## Sus scrofa RNF123 – Ring finger protein 123

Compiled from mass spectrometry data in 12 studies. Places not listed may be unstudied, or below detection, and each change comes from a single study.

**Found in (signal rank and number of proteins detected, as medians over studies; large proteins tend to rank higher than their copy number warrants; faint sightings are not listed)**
jejunum	rank 240 of 3500 (1 study)
proximal colon	rank 470 of 3500 (1 study)
distal colon	rank 1100 of 3200 (1 study)
skeletal muscle	rank 1100 of 3000 (1 study)
left ventricle	rank 1400 of 5000 (1 study)
right ventricle	rank 1500 of 5000 (1 study)
left atrium	rank 1700 of 5200 (1 study)
right atrium	rank 1700 of 5200 (1 study)
heart left ventricle	rank 1800 of 3500 (1 study)
longissimus dorsi muscle	rank 2200 of 5100 (1 study)
heart	rank 1500 of 2400 (1 study)
lung	rank 2200 of 4600 (1 study)
cecum	rank 2100 of 3500 (1 study)
lung	rank 2800 of 6100 (1 study)
duodenum	rank 2200 of 3500 (1 study)
caudate nucleus	rank 2800 of 5100 (1 study)
endometrium	rank 3000 of 5100 (1 study)
pancreatic ductal organoids	rank 4700 of 8300 (1 study)
pancreas	rank 4300 of 6900 (1 study)

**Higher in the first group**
longissimus dorsi muscle of large-body Lijiang pigs | 6 months vs 0 months old, large-body Lijiang pigs | 2.1-fold (n=3)
longissimus dorsi muscle of small-body Lijiang pigs | 6 months vs 0 months old, small-body Lijiang pigs | 2-fold (n=3)